# rps14 – Small ribosomal subunit protein uS11 in Danio rerio

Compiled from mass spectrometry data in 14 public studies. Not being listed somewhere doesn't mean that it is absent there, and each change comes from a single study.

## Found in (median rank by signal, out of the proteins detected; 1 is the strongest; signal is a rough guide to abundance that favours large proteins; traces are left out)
liver	no. 47 of 5200 (1 study)
endothelial cells	no. 32 of 2000 (1 study)
larval trunk	no. 170 of 5700 (1 study)
embryo	no. 150 of 2700 (2 studies, 74 to 230)
PAC2 cells	no. 610 of 6400 (1 study)
atrium	no. 660 of 5300 (1 study)
ventricle	no. 740 of 5000 (1 study)
larva	no. 420 of 1300 (1 study)
sperm	no. 1100 of 4700 (1 study)
heart	no. 580 of 1200 (1 study)
testis	no. 760 of 1100 (1 study)
gastrointestinal tract	no. 1100 of 1700 (1 study)
eye	no. 1500 of 2700 (1 study)

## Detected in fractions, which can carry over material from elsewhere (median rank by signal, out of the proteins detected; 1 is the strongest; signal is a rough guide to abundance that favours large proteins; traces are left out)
lens, cortex	no. 190 of 1600 (1 study)
lens, nucleus	no. 260 of 1500 (1 study)

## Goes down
bbs1 knockout vs wild type [whole eyes of adult zebrafish]: 10x (n=4)